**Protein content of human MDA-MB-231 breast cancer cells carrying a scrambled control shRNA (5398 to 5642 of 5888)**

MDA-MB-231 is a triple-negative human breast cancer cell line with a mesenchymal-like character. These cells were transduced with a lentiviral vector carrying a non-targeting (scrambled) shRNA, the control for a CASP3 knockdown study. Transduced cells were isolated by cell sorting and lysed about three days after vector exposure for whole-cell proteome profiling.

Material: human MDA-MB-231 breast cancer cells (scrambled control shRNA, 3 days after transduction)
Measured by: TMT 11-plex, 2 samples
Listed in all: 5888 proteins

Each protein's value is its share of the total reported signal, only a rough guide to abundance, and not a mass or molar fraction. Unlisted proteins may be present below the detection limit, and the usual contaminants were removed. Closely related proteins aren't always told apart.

| rank | gene name | accession | description | abundance (ppm) | seen in |
| --- | --- | --- | --- | --- | --- |
| 5398 | FGFR1OP2 | Q9NVK5 | FGFR1 oncogene partner 2 | 7 | 2/2 |
| 5399 | FAM83D | Q9H4H8 | Protein FAM83D | 7 | 1/2 |
| 5400 | TUT4 | Q5TAX3 | Terminal uridylyltransferase 4 | 6.9 | 2/2 |
| 5401 | RFK | Q969G6 | Riboflavin kinase | 6.9 | 2/2 |
| 5402 | YIPF5 | Q969M3 | Protein YIPF5 | 6.9 | 2/2 |
| 5403 | PADI2 | Q9Y2J8 | Protein-arginine deiminase type-2 | 6.9 | 2/2 |
| 5404 | TIMP1 | P01033 | Metalloproteinase inhibitor 1 | 6.9 | 2/2 |
| 5405 | HMGN3 | Q15651 | High mobility group nucleosome-binding domain-containing protein 3 | 6.9 | 2/2 |
| 5406 | AREG | P15514 | Amphiregulin | 6.9 | 2/2 |
| 5407 | SNX33 | Q8WV41 | Sorting nexin-33 | 6.9 | 2/2 |
| 5408 | MTX3 | Q5HYI7 | Metaxin-3 | 6.9 | 2/2 |
| 5409 | LRRC1 | Q9BTT6 | Leucine-rich repeat-containing protein 1 | 6.8 | 2/2 |
| 5410 | KMT2B | Q9UMN6 | Histone-lysine N-methyltransferase 2B | 6.8 | 2/2 |
| 5411 | RNF14 | Q9UBS8 | E3 ubiquitin-protein ligase RNF14 | 6.8 | 1/2 |
| 5412 | ZNF24 | P17028 | Zinc finger protein 24 | 6.8 | 2/2 |
| 5413 | GTF2E1 | P29083 | General transcription factor IIE subunit 1 | 6.8 | 2/2 |
| 5414 | CLCN3 | P51790 | H(+)/Cl(-) exchange transporter 3 | 6.8 | 1/2 |
| 5415 | PIMREG | Q9BSJ6 | Protein PIMREG | 6.8 | 1/2 |
| 5416 | CCNL1 | Q9UK58 | Cyclin-L1 | 6.8 | 1/2 |
| 5417 | H2BC20P | Q6DN03 | Putative histone H2B type 2-C | 6.8 | 1/2 |
| 5418 | PYGM | P11217 | Glycogen phosphorylase, muscle form | 6.8 | 2/2 |
| 5419 | FBXO38 | Q6PIJ6 | F-box only protein 38 | 6.8 | 2/2 |
| 5420 | RRAGC | Q9HB90 | Ras-related GTP-binding protein C | 6.7 | 1/2 |
| 5421 | CD160 | O95971 | CD160 antigen | 6.7 | 2/2 |
| 5422 | IRF6 | O14896 | Interferon regulatory factor 6 | 6.7 | 2/2 |
| 5423 | TCIRG1 | Q13488 | V-type proton ATPase 116 kDa subunit a 3 | 6.7 | 2/2 |
| 5424 | CHEK1 | O14757 | Serine/threonine-protein kinase Chk1 | 6.7 | 1/2 |
| 5425 | PGK2 | P07205 | Phosphoglycerate kinase 2 | 6.7 | 1/2 |
| 5426 | ORC3 | Q9UBD5 | Origin recognition complex subunit 3 | 6.7 | 2/2 |
| 5427 | PEX13 | Q92968 | Peroxisomal membrane protein PEX13 | 6.7 | 1/2 |
| 5428 | ACTR3B | Q9P1U1 | Actin-related protein 3B | 6.6 | 2/2 |
| 5429 | F10 | P00742 | Coagulation factor X | 6.6 | 2/2 |
| 5430 | PRPF39 | Q86UA1 | Pre-mRNA-processing factor 39 | 6.6 | 2/2 |
| 5431 | DNAJB4 | Q9UDY4 | DnaJ homolog subfamily B member 4 | 6.6 | 1/2 |
| 5432 | ZNF574 | Q6ZN55 | Zinc finger protein 574 | 6.5 | 2/2 |
| 5433 | GMFG | O60234 | Glia maturation factor gamma | 6.5 | 1/2 |
| 5434 | LUM | P51884 | Lumican | 6.5 | 1/2 |
| 5435 | DSG3 | P32926 | Desmoglein-3 | 6.5 | 2/2 |
| 5436 | PPCDC | Q96CD2 | Phosphopantothenoylcysteine decarboxylase | 6.5 | 2/2 |
| 5437 | MRS2 | Q9HD23 | Magnesium transporter MRS2 homolog, mitochondrial | 6.5 | 1/2 |
| 5438 | COPRS | Q9NQ92 | Coordinator of PRMT5 and differentiation stimulator | 6.5 | 2/2 |
| 5439 | SPINDOC | Q9BUA3 | Spindlin interactor and repressor of chromatin-binding protein | 6.4 | 1/2 |
| 5440 | POSTN | Q15063 | Periostin | 6.4 | 2/2 |
| 5441 | HDAC5 | Q9UQL6 | Histone deacetylase 5 | 6.4 | 1/2 |
| 5442 | COX6A1 | P12074 | Cytochrome c oxidase subunit 6A1, mitochondrial | 6.4 | 2/2 |
| 5443 | TUBAL3 | A6NHL2 | Tubulin alpha chain-like 3 | 6.4 | 2/2 |
| 5444 | MYO5C | Q9NQX4 | Unconventional myosin-Vc | 6.4 | 2/2 |
| 5445 | PTDSS2 | Q9BVG9 | Phosphatidylserine synthase 2 | 6.4 | 2/2 |
| 5446 | MIF4GD | A9UHW6 | MIF4G domain-containing protein | 6.3 | 2/2 |
| 5447 | CDC34 | P49427 | Ubiquitin-conjugating enzyme E2 R1 | 6.3 | 2/2 |
| 5448 | PEX3 | P56589 | Peroxisomal biogenesis factor 3 | 6.3 | 1/2 |
| 5449 | MTG2 | Q9H4K7 | Mitochondrial ribosome-associated GTPase 2 | 6.3 | 1/2 |
| 5450 | TTN | Q8WZ42 | Titin | 6.3 | 1/2 |
| 5451 | MIEF1 | L0R8F8 | Mitochondrial ribosome and complex I assembly factor AltMIEF1 | 6.3 | 1/2 |
| 5452 | FBXW11 | Q9UKB1 | F-box/WD repeat-containing protein 11 | 6.3 | 2/2 |
| 5453 | SMYD5 | Q6GMV2 | Protein-lysine N-trimethyltransferase SMYD5 | 6.3 | 1/2 |
| 5454 | KAT7 | O95251 | Histone acetyltransferase KAT7 | 6.2 | 1/2 |
| 5455 | CENPB | P07199 | Major centromere autoantigen B | 6.2 | 2/2 |
| 5456 | SLC27A1 | Q6PCB7 | Long-chain fatty acid transport protein 1 | 6.2 | 1/2 |
| 5457 | PCID2 | Q5JVF3 | PCI domain-containing protein 2 | 6.2 | 1/2 |
| 5458 | MRTFA | Q969V6 | Myocardin-related transcription factor A | 6.2 | 1/2 |
| 5459 | ENC1 | O14682 | Ectoderm-neural cortex protein 1 | 6.2 | 1/2 |
| 5460 | CDC42EP2 | O14613 | Cdc42 effector protein 2 | 6.2 | 2/2 |
| 5461 | PPP3CB | P16298 | Serine/threonine-protein phosphatase 2B catalytic subunit beta isoform | 6.2 | 1/2 |
| 5462 | SMARCA2 | P51531 | SWI/SNF-related matrix-associated actin-dependent regulator of chromatin subfamily A member 2 | 6.2 | 2/2 |
| 5463 | HOMER2 | Q9NSB8 | Homer protein homolog 2 | 6.1 | 2/2 |
| 5464 | CCP110 | O43303 | Centriolar coiled-coil protein of 110 kDa | 6.1 | 1/2 |
| 5465 | YIPF6 | Q96EC8 | Protein YIPF6 | 6.1 | 1/2 |
| 5466 | PRAF2 | O60831 | PRA1 family protein 2 | 6.1 | 2/2 |
| 5467 | PROCR | Q9UNN8 | Endothelial protein C receptor | 6.1 | 1/2 |
| 5468 | C2CD2 | Q9Y426 | C2 domain-containing protein 2 | 6.1 | 1/2 |
| 5469 | ZNFX1 | Q9P2E3 | NFX1-type zinc finger-containing protein 1 | 6.1 | 1/2 |
| 5470 | MASTL | Q96GX5 | Serine/threonine-protein kinase greatwall | 6.1 | 2/2 |
| 5471 | PIR | O00625 | Pirin | 6 | 2/2 |
| 5472 | CAPN7 | Q9Y6W3 | Calpain-7 | 6 | 1/2 |
| 5473 | VRK2 | Q86Y07 | Serine/threonine-protein kinase VRK2 | 6 | 1/2 |
| 5474 | SASS6 | Q6UVJ0 | Spindle assembly abnormal protein 6 homolog | 6 | 1/2 |
| 5475 | PTPN21 | Q16825 | Tyrosine-protein phosphatase non-receptor type 21 | 6 | 2/2 |
| 5476 | PTPMT1 | Q8WUK0 | Phosphatidylglycerophosphatase and protein-tyrosine phosphatase 1 | 6 | 1/2 |
| 5477 | TRAPPC12 | Q8WVT3 | Trafficking protein particle complex subunit 12 | 6 | 1/2 |
| 5478 | ANAPC5 | Q9UJX4 | Anaphase-promoting complex subunit 5 | 6 | 1/2 |
| 5479 | GCFC2 | P16383 | Intron Large complex component GCFC2 | 5.9 | 1/2 |
| 5480 | CLSPN | Q9HAW4 | Claspin | 5.9 | 1/2 |
| 5481 | PBX2 | P40425 | Pre-B-cell leukemia transcription factor 2 | 5.9 | 2/2 |
| 5482 | PRPF38A | Q8NAV1 | Pre-mRNA-splicing factor 38A | 5.9 | 2/2 |
| 5483 | CDK5RAP1 | Q96SZ6 | Mitochondrial tRNA methylthiotransferase CDK5RAP1 | 5.9 | 2/2 |
| 5484 | MINDY3 | Q9H8M7 | Ubiquitin carboxyl-terminal hydrolase MINDY-3 | 5.9 | 1/2 |
| 5485 | UNC119B | A6NIH7 | Protein unc-119 homolog B | 5.9 | 2/2 |
| 5486 | ANAPC4 | Q9UJX5 | Anaphase-promoting complex subunit 4 | 5.9 | 1/2 |
| 5487 | SYVN1 | Q86TM6 | E3 ubiquitin-protein ligase synoviolin | 5.9 | 1/2 |
| 5488 | ZHX1 | Q9UKY1 | Zinc fingers and homeoboxes protein 1 | 5.9 | 1/2 |
| 5489 | AAGAB | Q6PD74 | Alpha- and gamma-adaptin-binding protein p34 | 5.9 | 1/2 |
| 5490 | ALG13 | Q9NP73 | UDP-N-acetylglucosamine transferase subunit ALG13 | 5.8 | 1/2 |
| 5491 | OGFOD2 | Q6N063 | 2-oxoglutarate and iron-dependent oxygenase domain-containing protein 2 | 5.8 | 2/2 |
| 5492 | FAM185A | Q8N0U4 | Protein FAM185A | 5.8 | 1/2 |
| 5493 | VPS39 | Q96JC1 | Vam6/Vps39-like protein | 5.8 | 1/2 |
| 5494 | PDF | Q9HBH1 | Peptide deformylase, mitochondrial | 5.8 | 1/2 |
| 5495 | ITGB8 | P26012 | Integrin beta-8 | 5.8 | 1/2 |
| 5496 | TRIM14 | Q14142 | Tripartite motif-containing protein 14 | 5.8 | 2/2 |
| 5497 | CAAP1 | Q9H8G2 | Caspase activity and apoptosis inhibitor 1 | 5.8 | 1/2 |
| 5498 | ISG20L2 | Q9H9L3 | Interferon-stimulated 20 kDa exonuclease-like 2 | 5.8 | 1/2 |
| 5499 | PPOX | P50336 | Protoporphyrinogen oxidase | 5.8 | 1/2 |
| 5500 | MTF2 | Q9Y483 | Metal-response element-binding transcription factor 2 | 5.7 | 1/2 |
| 5501 | SPEN | Q96T58 | Msx2-interacting protein | 5.7 | 2/2 |
| 5502 | DNAJB2 | P25686 | DnaJ homolog subfamily B member 2 | 5.7 | 2/2 |
| 5503 | MTARC2 | Q969Z3 | Mitochondrial amidoxime reducing component 2 | 5.7 | 1/2 |
| 5504 | RNF11 | Q9Y3C5 | RING finger protein 11 | 5.7 | 2/2 |
| 5505 | VPS13A | Q96RL7 | Intermembrane lipid transfer protein VPS13A | 5.7 | 1/2 |
| 5506 | UBL7 | Q96S82 | Ubiquitin-like protein 7 | 5.7 | 2/2 |
| 5507 | H3C15 | Q71DI3 | Histone H3.2 | 5.7 | 2/2 |
| 5508 | MFN1 | Q8IWA4 | Mitofusin-1 | 5.7 | 1/2 |
| 5509 | SP2 | Q02086 | Transcription factor Sp2 | 5.6 | 1/2 |
| 5510 | SMARCD1 | Q96GM5 | SWI/SNF-related matrix-associated actin-dependent regulator of chromatin subfamily D member 1 | 5.6 | 2/2 |
| 5511 | MTMR9 | Q96QG7 | Myotubularin-related protein 9 | 5.6 | 1/2 |
| 5512 | SDC4 | P31431 | Syndecan-4 | 5.6 | 1/2 |
| 5513 | GGA3 | Q9NZ52 | ADP-ribosylation factor-binding protein GGA3 | 5.6 | 2/2 |
| 5514 | PHF1 | O43189 | PHD finger protein 1 | 5.6 | 1/2 |
| 5515 | ZNF428 | Q96B54 | Zinc finger protein 428 | 5.6 | 2/2 |
| 5516 | DUSP11 | O75319 | RNA/RNP complex-1-interacting phosphatase | 5.6 | 1/2 |
| 5517 | SEPHS2 | Q99611 | Selenide, water dikinase 2 | 5.6 | 1/2 |
| 5518 | TGFBR2 | P37173 | TGF-beta receptor type-2 | 5.5 | 1/2 |
| 5519 | TOPBP1 | Q92547 | DNA topoisomerase 2-binding protein 1 | 5.5 | 1/2 |
| 5520 | NFIA | Q12857 | Nuclear factor 1 A-type | 5.5 | 2/2 |
| 5521 | ADGRG1 | Q9Y653 | Adhesion G-protein coupled receptor G1 | 5.5 | 1/2 |
| 5522 | ZNF462 | Q96JM2 | Zinc finger protein 462 | 5.5 | 1/2 |
| 5523 | MRC2 | Q9UBG0 | C-type mannose receptor 2 | 5.5 | 1/2 |
| 5524 | ITM2B | Q9Y287 | Integral membrane protein 2B | 5.5 | 1/2 |
| 5525 | JAG1 | P78504 | Protein jagged-1 | 5.5 | 1/2 |
| 5526 | DCAF11 | Q8TEB1 | DDB1- and CUL4-associated factor 11 | 5.4 | 1/2 |
| 5527 | HGFAC | Q04756 | Hepatocyte growth factor activator serine protease | 5.4 | 1/2 |
| 5528 | HDHD3 | Q9BSH5 | Haloacid dehalogenase-like hydrolase domain-containing protein 3 | 5.4 | 2/2 |
| 5529 | CRTC2 | Q53ET0 | CREB-regulated transcription coactivator 2 | 5.4 | 1/2 |
| 5530 | ZNF644 | Q9H582 | Zinc finger protein 644 | 5.4 | 1/2 |
| 5531 | EPGN | Q6UW88 | Epigen | 5.4 | 2/2 |
| 5532 | MTM1 | Q13496 | Myotubularin | 5.4 | 2/2 |
| 5533 | UQCC6 | Q69YU5 | Ubiquinol-cytochrome c reductase complex assembly factor 6 | 5.3 | 1/2 |
| 5534 | SGSM3 | Q96HU1 | Small G protein signaling modulator 3 | 5.3 | 1/2 |
| 5535 | NISCH | Q9Y2I1 | Nischarin | 5.3 | 1/2 |
| 5536 | CHEK2 | O96017 | Serine/threonine-protein kinase Chk2 | 5.3 | 1/2 |
| 5537 | EREG | O14944 | Proepiregulin | 5.3 | 1/2 |
| 5538 | COG8 | Q96MW5 | Conserved oligomeric Golgi complex subunit 8 | 5.3 | 1/2 |
| 5539 | RABAC1 | Q9UI14 | Prenylated Rab acceptor protein 1 | 5.3 | 1/2 |
| 5540 | TJP3 | O95049 | Tight junction protein ZO-3 | 5.2 | 1/2 |
| 5541 | LCLAT1 | Q6UWP7 | Lysocardiolipin acyltransferase 1 | 5.2 | 1/2 |
| 5542 | PRSS23 | O95084 | Serine protease 23 | 5.2 | 1/2 |
| 5543 | BCL2L2 | Q92843 | Bcl-2-like protein 2 | 5.2 | 1/2 |
| 5544 | MCUR1 | Q96AQ8 | Mitochondrial calcium uniporter regulator 1 | 5.2 | 1/2 |
| 5545 | TMX4 | Q9H1E5 | Thioredoxin-related transmembrane protein 4 | 5.2 | 1/2 |
| 5546 | TRIM4 | Q9C037 | E3 ubiquitin-protein ligase TRIM4 | 5.2 | 1/2 |
| 5547 | PIP4P2 | Q8N4L2 | Type 2 phosphatidylinositol 4,5-bisphosphate 4-phosphatase | 5.2 | 1/2 |
| 5548 | CEP290 | O15078 | Centrosomal protein of 290 kDa | 5.2 | 1/2 |
| 5549 | ABCC1 | P33527 | Multidrug resistance-associated protein 1 | 5.1 | 2/2 |
| 5550 | CENPM | Q9NSP4 | Centromere protein M | 5.1 | 1/2 |
| 5551 | CUEDC2 | Q9H467 | CUE domain-containing protein 2 | 5.1 | 2/2 |
| 5552 | KDM4A | O75164 | Lysine-specific demethylase 4A | 5.1 | 1/2 |
| 5553 | CTU2 | Q2VPK5 | Cytoplasmic tRNA 2-thiolation protein 2 | 5.1 | 1/2 |
| 5554 | LRRC8A | Q8IWT6 | Volume-regulated anion channel subunit LRRC8A | 5.1 | 1/2 |
| 5555 | HIRIP3 | Q9BW71 | HIRA-interacting protein 3 | 5.1 | 1/2 |
| 5556 | SFRP1 | Q8N474 | Secreted frizzled-related protein 1 | 5.1 | 1/2 |
| 5557 | ENDOG | Q14249 | Endonuclease G, mitochondrial | 5.1 | 1/2 |
| 5558 | CCNH | P51946 | Cyclin-H | 5.1 | 1/2 |
| 5559 | CYLD | Q9NQC7 | Ubiquitin carboxyl-terminal hydrolase CYLD | 5.1 | 2/2 |
| 5560 | ORC4 | O43929 | Origin recognition complex subunit 4 | 5.1 | 1/2 |
| 5561 | ALG1 | Q9BT22 | Chitobiosyldiphosphodolichol beta-mannosyltransferase | 5.1 | 1/2 |
| 5562 | ARHGEF10 | O15013 | Rho guanine nucleotide exchange factor 10 | 5.1 | 2/2 |
| 5563 | TMEM126A | Q9H061 | Transmembrane protein 126A | 5.1 | 1/2 |
| 5564 | AMDHD2 | Q9Y303 | N-acetylglucosamine-6-phosphate deacetylase | 5.1 | 1/2 |
| 5565 | ADAM15 | Q13444 | Disintegrin and metalloproteinase domain-containing protein 15 | 5 | 2/2 |
| 5566 | BORCS6 | Q96GS4 | BLOC-1-related complex subunit 6 | 5 | 2/2 |
| 5567 | TBPL1 | P62380 | TATA box-binding protein-like 1 | 5 | 1/2 |
| 5568 | BCKDK | O14874 | Branched-chain alpha-ketoacid dehydrogenase kinase | 5 | 2/2 |
| 5569 | SLC7A6OS | Q96CW6 | Probable RNA polymerase II nuclear localization protein SLC7A6OS | 4.9 | 1/2 |
| 5570 | PDLIM3 | Q53GG5 | PDZ and LIM domain protein 3 | 4.9 | 2/2 |
| 5571 | BUB1B | O60566 | Mitotic checkpoint serine/threonine-protein kinase BUB1 beta | 4.9 | 2/2 |
| 5572 | PAAT | Q9H8K7 | ATPase PAAT | 4.9 | 2/2 |
| 5573 | TUSC3 | Q13454 | Dolichyl-diphosphooligosaccharide--protein glycosyltransferase subunit TUSC3 | 4.9 | 1/2 |
| 5574 | GTF2H3 | Q13889 | General transcription factor IIH subunit 3 | 4.9 | 1/2 |
| 5575 | NUDT16 | Q96DE0 | U8 snoRNA-decapping enzyme | 4.9 | 1/2 |
| 5576 | RAPGEF2 | Q9Y4G8 | Rap guanine nucleotide exchange factor 2 | 4.9 | 1/2 |
| 5577 | RAB27A | P51159 | Ras-related protein Rab-27A | 4.9 | 1/2 |
| 5578 | ATAT1 | Q5SQI0 | Alpha-tubulin N-acetyltransferase 1 | 4.9 | 2/2 |
| 5579 | AGPAT1 | Q99943 | 1-acyl-sn-glycerol-3-phosphate acyltransferase alpha | 4.9 | 1/2 |
| 5580 | SAPCD2 | Q86UD0 | Suppressor APC domain-containing protein 2 | 4.9 | 1/2 |
| 5581 | GPNMB | Q14956 | Transmembrane glycoprotein NMB | 4.9 | 2/2 |
| 5582 | NUDT12 | Q9BQG2 | NAD-capped RNA hydrolase NUDT12 | 4.8 | 2/2 |
| 5583 | GSPT2 | Q8IYD1 | Eukaryotic peptide chain release factor GTP-binding subunit ERF3B | 4.8 | 2/2 |
| 5584 | PTK2B | Q14289 | Protein-tyrosine kinase 2-beta | 4.8 | 1/2 |
| 5585 | NME3 | Q13232 | Nucleoside diphosphate kinase 3 | 4.8 | 1/2 |
| 5586 | PIAS2 | O75928 | E3 SUMO-protein ligase PIAS2 | 4.8 | 2/2 |
| 5587 | DHX35 | Q9H5Z1 | Probable ATP-dependent RNA helicase DHX35 | 4.8 | 1/2 |
| 5588 | RAB43 | Q86YS6 | Ras-related protein Rab-43 | 4.8 | 1/2 |
| 5589 | CDK16 | Q00536 | Cyclin-dependent kinase 16 | 4.8 | 1/2 |
| 5590 | PYGO2 | Q9BRQ0 | Pygopus homolog 2 | 4.8 | 2/2 |
| 5591 | WWP1 | Q9H0M0 | NEDD4-like E3 ubiquitin-protein ligase WWP1 | 4.8 | 1/2 |
| 5592 | BUD23 | O43709 | 18S rRNA (guanine-N(7))-methyltransferase | 4.7 | 1/2 |
| 5593 | ZNF385A | Q96PM9 | Zinc finger protein 385A | 4.7 | 1/2 |
| 5594 | PLEKHA2 | Q9HB19 | Pleckstrin homology domain-containing family A member 2 | 4.7 | 1/2 |
| 5595 | THTPA | Q9BU02 | Thiamine-triphosphatase | 4.7 | 1/2 |
| 5596 | HSPA1L | P34931 | Heat shock 70 kDa protein 1-like | 4.7 | 1/2 |
| 5597 | TNFRSF10A | O00220 | Tumor necrosis factor receptor superfamily member 10A | 4.7 | 2/2 |
| 5598 | STK25 | O00506 | Serine/threonine-protein kinase 25 | 4.7 | 1/2 |
| 5599 | GM2A | P17900 | Ganglioside GM2 activator | 4.7 | 2/2 |
| 5600 | FBXL12 | Q9NXK8 | F-box/LRR-repeat protein 12 | 4.7 | 1/2 |
| 5601 | SSH2 | Q76I76 | Protein phosphatase Slingshot homolog 2 | 4.7 | 1/2 |
| 5602 | ACSF3 | Q4G176 | Malonate--CoA ligase ACSF3, mitochondrial | 4.7 | 1/2 |
| 5603 | CENPQ | Q7L2Z9 | Centromere protein Q | 4.7 | 1/2 |
| 5604 | ARMH3 | Q5T2E6 | Armadillo-like helical domain-containing protein 3 | 4.7 | 1/2 |
| 5605 | GLE1 | Q53GS7 | mRNA export factor GLE1 | 4.6 | 1/2 |
| 5606 | TEX264 | Q9Y6I9 | Testis-expressed protein 264 | 4.6 | 1/2 |
| 5607 | DAAM1 | Q9Y4D1 | Disheveled-associated activator of morphogenesis 1 | 4.6 | 2/2 |
| 5608 | GPATCH1 | Q9BRR8 | G patch domain-containing protein 1 | 4.6 | 2/2 |
| 5609 | HAX1 | O00165 | HCLS1-associated protein X-1 | 4.6 | 1/2 |
| 5610 | GK | P32189 | Glycerol kinase | 4.6 | 1/2 |
| 5611 | TRNAU1AP | Q9NX07 | tRNA selenocysteine 1-associated protein 1 | 4.6 | 1/2 |
| 5612 | MED18 | Q9BUE0 | Mediator of RNA polymerase II transcription subunit 18 | 4.6 | 1/2 |
| 5613 | NECTIN4 | Q96NY8 | Nectin-4 | 4.6 | 1/2 |
| 5614 | TRMT13 | Q9NUP7 | tRNA:m(4)X modification enzyme TRM13 homolog | 4.6 | 1/2 |
| 5615 | CD47 | Q08722 | Leukocyte surface antigen CD47 | 4.6 | 2/2 |
| 5616 | PDRG1 | Q9NUG6 | p53 and DNA damage-regulated protein 1 | 4.6 | 1/2 |
| 5617 | C7orf25 | Q9BPX7 | UPF0415 protein C7orf25 | 4.5 | 1/2 |
| 5618 | ORC1 | Q13415 | Origin recognition complex subunit 1 | 4.5 | 1/2 |
| 5619 | LMO4 | P61968 | LIM domain transcription factor LMO4 | 4.5 | 1/2 |
| 5620 | RBFA | Q8N0V3 | Putative ribosome-binding factor A, mitochondrial | 4.5 | 1/2 |
| 5621 | FAM83G | A6ND36 | Protein FAM83G | 4.5 | 1/2 |
| 5622 | SIN3B | O75182 | Paired amphipathic helix protein Sin3b | 4.4 | 1/2 |
| 5623 | IGF2BP1 | Q9NZI8 | Insulin-like growth factor 2 mRNA-binding protein 1 | 4.4 | 1/2 |
| 5624 | CWF19L2 | Q2TBE0 | CWF19-like protein 2 | 4.4 | 1/2 |
| 5625 | RAB25 | P57735 | Ras-related protein Rab-25 | 4.4 | 1/2 |
| 5626 | MAP3K4 | Q9Y6R4 | Mitogen-activated protein kinase kinase kinase 4 | 4.4 | 1/2 |
| 5627 | JMJD6 | Q6NYC1 | Bifunctional arginine demethylase and lysyl-hydroxylase JMJD6 | 4.4 | 2/2 |
| 5628 | SIRT2 | Q8IXJ6 | NAD-dependent protein deacetylase sirtuin-2 | 4.4 | 1/2 |
| 5629 | HAUS2 | Q9NVX0 | HAUS augmin-like complex subunit 2 | 4.4 | 1/2 |
| 5630 | NOL4L | Q96MY1 | Nucleolar protein 4-like | 4.4 | 2/2 |
| 5631 | MSMP | Q1L6U9 | Prostate-associated microseminoprotein | 4.4 | 1/2 |
| 5632 | RIOK3 | O14730 | Serine/threonine-protein kinase RIO3 | 4.4 | 1/2 |
| 5633 | GGA2 | Q9UJY4 | ADP-ribosylation factor-binding protein GGA2 | 4.4 | 1/2 |
| 5634 | MTFR1 | Q15390 | Mitochondrial fission regulator 1 | 4.4 | 1/2 |
| 5635 | PDE8A | O60658 | High affinity cAMP-specific and IBMX-insensitive 3',5'-cyclic phosphodiesterase 8A | 4.4 | 1/2 |
| 5636 | MZT2A | Q6P582 | Mitotic-spindle organizing protein 2A | 4.4 | 1/2 |
| 5637 | TIMM29 | Q9BSF4 | Mitochondrial import inner membrane translocase subunit Tim29 | 4.4 | 1/2 |
| 5638 | FNTB | P49356 | Protein farnesyltransferase subunit beta | 4.3 | 1/2 |
| 5639 | HEMK2 | Q9Y5N5 | Methyltransferase HEMK2 | 4.3 | 1/2 |
| 5640 | VIRMA | Q69YN4 | Protein virilizer homolog | 4.3 | 1/2 |
| 5641 | UPF3A | Q9H1J1 | Regulator of nonsense transcripts 3A | 4.3 | 1/2 |
| 5642 | RIN2 | Q8WYP3 | Ras and Rab interactor 2 | 4.3 | 2/2 |